**Eggerthella lenta Valencia spent medium versus uninoculated defined medium with 1 mM acetate**

This comparison sets the supernatant of the Valencia strain of Eggerthella lenta, grown anaerobically for 50 h in defined EDM1 medium with 1 mM acetate, against uninoculated medium kept under the same conditions. Samples were measured by HILIC LC-MS in negative mode. The species uses acetate as a carbon source and generates ATP by catabolizing arginine.

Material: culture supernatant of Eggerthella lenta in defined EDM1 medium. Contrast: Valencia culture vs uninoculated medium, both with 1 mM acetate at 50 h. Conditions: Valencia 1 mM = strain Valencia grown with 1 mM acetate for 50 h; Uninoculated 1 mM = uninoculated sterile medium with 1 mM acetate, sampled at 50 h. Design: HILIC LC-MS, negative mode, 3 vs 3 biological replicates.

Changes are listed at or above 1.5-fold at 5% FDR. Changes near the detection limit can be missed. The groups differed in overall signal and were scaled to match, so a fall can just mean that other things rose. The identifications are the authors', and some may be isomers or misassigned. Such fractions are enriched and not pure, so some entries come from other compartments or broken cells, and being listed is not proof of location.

Of 58 compounds compared, 14 were higher and 4 lower in “Valencia 1 mM” than in “Uninoculated 1 mM”.

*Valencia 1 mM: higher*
* Uridine | 100x, 3/3 agree
* Ornithine | 21x, 3/3 agree
* Orotic acid | 18x, 3/3 agree
* N-Acetyltryptophan | 15x, 3/3 agree
* Indoleacetic acid | 14x, 3/3 agree
* Glutamine | 13x, 3/3 agree
* N-Acetylornithine | 13x, 3/3 agree
* Thymidine | 11x, 3/3 agree
* Citrulline | 11x, 3/3 agree
* Glutamic acid | 7.8x, 3/3 agree
* 4,6-Dihydroxypyrimidine | 7.4x, 3/3 agree
* Leucinic acid | 3.5x, 3/3 agree
* Lysine | 2.9x, 3/3 agree
* Phenyllactic acid | 2.6x, 3/3 agree

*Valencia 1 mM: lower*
* Pro-Arg | 96x, 3/3 agree
* Pantothenic acid | 41x, 2/2 agree
* Ile-Arg | 6.6x, 3/3 agree
* Arginine | 4.1x, 3/3 agree

The largest drops were in Pro-Arg, pantothenic acid, Ile-Arg and arginine. Ornithine, citrulline and N-acetylornithine rose, in line with arginine breakdown. Uridine, orotic acid and thymidine accumulated strongly, suggesting pyrimidine overflow from growing cells.